# Human AML blasts after second-passage xenotransplantation in NSG mice compared with the primary patient samples

Blasts from acute myeloid leukemia patients were transplanted into immunodeficient NSG mice. Leukemic cells from the first recipients were then passed into a second set of mice. Human CD45+ CD33+ blasts from the second-passage xenografts were purified by flow cytometry and compared with blasts purified the same way from the original patient samples. Serial transplantation is thought to enrich for leukemia-propagating cells.

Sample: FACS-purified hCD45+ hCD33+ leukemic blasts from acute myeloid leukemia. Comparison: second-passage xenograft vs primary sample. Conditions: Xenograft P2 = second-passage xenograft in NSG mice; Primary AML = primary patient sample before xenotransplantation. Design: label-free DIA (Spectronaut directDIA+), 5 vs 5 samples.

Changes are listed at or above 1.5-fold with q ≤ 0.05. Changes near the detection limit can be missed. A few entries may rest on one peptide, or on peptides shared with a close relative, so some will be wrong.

Of 6417 proteins tested, 22 were higher and 4 lower in “Xenograft P2” than in “Primary AML”.

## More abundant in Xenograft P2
• Band 4.1-like protein 2 (EPB41L2) [O43491] — 4.2×
• Fascin (FSCN1) [Q16658] — 2.8×
• Plasma membrane calcium-transporting ATPase 4 (ATP2B4) [P23634] — 2.2×

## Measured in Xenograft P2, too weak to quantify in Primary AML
• Creatine kinase B-type (CKB) [P12277] — 5/5 replicates
• Hyaluronan mediated motility receptor (HMMR) [O75330] — 4/5 replicates
• Nectin-1 (NECTIN1) [Q15223] — 5/5 replicates
• Ubiquitin-conjugating enzyme E2 T (UBE2T) [Q9NPD8] — 4/5 replicates
• E3 ubiquitin-protein ligase RAD18 (RAD18) [Q9NS91] — 5/5 replicates
• Lymphokine-activated killer T-cell-originated protein kinase (PBK) [Q96KB5] — 4/5 replicates
• Serine/threonine-protein kinase Nek4 (NEK4) [P51957] — 4/5 replicates
• Cell division cycle 7-related protein kinase (CDC7) [O00311] — 5/5 replicates
• Cyclin-dependent kinases regulatory subunit 2 (CKS2) [P33552] — 5/5 replicates
• Enhancer of polycomb homolog 2 (EPC2) [Q52LR7] — 4/5 replicates
• Zinc finger and SCAN domain-containing protein 31 (ZSCAN31) [Q96LW9] — 4/5 replicates
• HMG box transcription factor BBX (BBX) [Q8WY36] — 4/5 replicates
• F-box only protein 42 (FBXO42) [Q6P3S6] — 4/5 replicates
• PHD finger protein 6 (PHF6) [Q8IWS0] — 5/5 replicates
• Potassium voltage-gated channel subfamily KQT member 5 (KCNQ5) [Q9NR82] — 4/5 replicates
• Tensin-1 (TNS1) [Q9HBL0] — 4/5 replicates
• Amphoterin-induced protein 3 (AMIGO3) [Q86WK7] — 4/5 replicates
• Myelin basic protein (MBP) [P02686] — 4/5 replicates
• Zinc finger protein with KRAB and SCAN domains 8 (ZKSCAN8) [Q15776] — 5/5 replicates

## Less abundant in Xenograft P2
• Retinoid-inducible serine carboxypeptidase (SCPEP1) [Q9HB40] — 19×
• Pyroglutamyl-peptidase 1 (Pgpep1) [Q9ESW8] — 4.5×
• 6-phosphofructo-2-kinase/fructose-2,6-bisphosphatase 3 (PFKFB3) [Q16875] — 4.5×
• Peptidyl-prolyl cis-trans isomerase FKBP5 (FKBP5) [Q13451] — 3.2×

Many of the proteins detected only after passage act in cell-cycle progression and replication-associated DNA damage responses: PBK, CDC7, CKS2, HMMR, and the ubiquitin-pathway DNA repair proteins RAD18 and UBE2T. This fits a more proliferative state in the propagated leukemias. The two groups differ not only in passage but also in host, since one grew in mice and the other came straight from patients, and not every patient contributes to both groups.